## SOD1 – Superoxide dismutase [Cu-Zn] in Gallus gallus [P80566]

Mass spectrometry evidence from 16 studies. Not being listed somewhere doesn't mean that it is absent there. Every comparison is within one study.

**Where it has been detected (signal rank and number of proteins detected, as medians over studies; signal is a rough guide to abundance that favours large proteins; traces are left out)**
midbrain  rank 140 of 5800 (1 study)
liver  rank 120 of 3300 (2 studies, 44 to 190)
brain  rank 330 of 6300 (1 study)
upper beak epithelium  rank 190 of 1500 (1 study)
breast muscle  rank 150 of 840 (2 studies, 130 to 170)
chondrogenic micromass culture  rank 420 of 5900 (1 study)
egg tooth  rank 250 of 1400 (1 study)
embryonic fibroblasts  rank 340 of 2300 (1 study)
blood plasma  rank 190 of 660 (1 study)
DT40 cells  rank 580 of 5100 (2 studies, 300 to 870)
bursa of Fabricius (Gallus gallus with Reticuloendotheliosis virus)  rank 740 of 5600 (1 study)
DF-1 cells (Gallus gallus with Infectious bursal disease virus)  rank 580 of 2900 (1 study)
DF-1 cells  rank 730 of 2800 (1 study)
skeletal muscle  rank 520 of 1000 (1 study)

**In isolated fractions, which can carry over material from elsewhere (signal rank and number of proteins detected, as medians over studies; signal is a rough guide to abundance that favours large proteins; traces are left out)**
wastewater, soluble fraction (Homo sapiens with Sus scrofa with Gallus gallus with Bos taurus with Rattus norvegicus with Mus musculus)  rank 130 of 620 (1 study)
pectoralis major muscle, sarcoplasmic reticulum  rank 470 of 1700 (1 study)

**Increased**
day 15 vs day 1 of chondrogenic culture — chondrogenic micromass cultures from chicken embryonic limb bud chondroprogenitor cells — 2.8x (n=3)
day 6 vs day 1 of chondrogenic culture — chondrogenic micromass cultures from chicken embryonic limb bud chondroprogenitor cells — 3.1x (n=3)

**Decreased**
resilient vs susceptible birds, 48 h after H7N1 HPAIV infection — blood plasma of Ross 308 broiler chickens — 4.5x (n=2)